ECA1, Calcium-transporting ATPase 1, endoplasmic reticulum-type, Arabidopsis thaliana

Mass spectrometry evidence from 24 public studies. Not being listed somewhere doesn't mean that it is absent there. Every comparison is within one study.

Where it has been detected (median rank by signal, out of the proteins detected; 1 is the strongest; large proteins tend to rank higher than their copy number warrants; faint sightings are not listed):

- leaf epidermis (Arabidopsis thaliana with Fusarium graminearum)  rank 790 of 3600 (1 study)
- leaf epidermis  rank 950 of 3700 (1 study)
- whole plant  rank 1400 of 5600 (4 studies, 910 to 2200)
- cultured cells  rank 1700 of 5100 (2 studies, 710 to 2600)
- cell suspension culture  rank 1700 of 4800 (1 study)
- seed  rank 2200 of 7800 (1 study)
- root  rank 2100 of 4800 (5 studies, 630 to 2700)
- seedling  rank 2000 of 4400 (4 studies, 1600 to 3800)
- mature pollen  rank 2400 of 3700 (1 study)

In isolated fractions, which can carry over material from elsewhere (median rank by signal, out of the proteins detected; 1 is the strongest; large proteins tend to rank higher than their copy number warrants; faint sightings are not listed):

- inflorescence, nuclei-enriched extract  rank 220 of 3200 (1 study)
- root, plasma membrane  rank 840 of 4800 (1 study)

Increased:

- low phosphate with jasmonic acid vs control medium — chromatin-enriched fraction of 5-day-old etiolated Arabidopsis thaliana Col-0 seedling shoots — quantified only in WT low Pi+JA (n=3)

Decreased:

- 72 h white light vs 0 h (etiolated) — whole seedlings of Arabidopsis thaliana Col-0 grown 3 days in the dark — 2.7x (n=3)
- 96 h white light vs 0 h (etiolated) — whole seedlings of Arabidopsis thaliana Col-0 grown 3 days in the dark — 2.3x (n=3)
- carbon starvation vs control with carbon — Arabidopsis thaliana Col-0 plants — 2.2x (n=4)
- carbon starvation vs control with carbon, in atg7 knockout — Arabidopsis thaliana plants — 2x (n=4)

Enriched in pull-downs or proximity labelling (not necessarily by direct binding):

- CASP1-TurboID vs plasma membrane TurboID (SYP122) — streptavidin pull-downs from roots of Arabidopsis thaliana seedlings fed biotin — 5.3x (n=3)